== transforming protein RhoA isoform X1 (XP_020924181.1) in Sus scrofa ==

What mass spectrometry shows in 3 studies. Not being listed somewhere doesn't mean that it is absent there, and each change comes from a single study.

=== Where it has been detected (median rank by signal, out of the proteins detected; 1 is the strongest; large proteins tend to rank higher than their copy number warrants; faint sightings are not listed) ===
muscle satellite cells — #270 of 2700 (1 study)
skeletal muscle (thigh) — #500 of 1700 (1 study)
skeletal muscle (upper arm) — #530 of 1600 (1 study)
heart — #580 of 1300 (2 studies, 560 to 590)
skeletal muscle — #950 of 1800 (2 studies, 880 to 1000)